== At4g00390 – Probable transcription factor At4g00390, Arabidopsis thaliana ==

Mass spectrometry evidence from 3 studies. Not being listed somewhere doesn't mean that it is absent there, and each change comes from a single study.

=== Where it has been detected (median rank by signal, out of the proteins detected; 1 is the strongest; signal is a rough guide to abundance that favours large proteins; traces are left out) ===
- embryo | no. 720 of 1900 (1 study)
- mature pollen | no. 1300 of 3700 (1 study)
- cultured cells | no. 2000 of 3500 (1 study)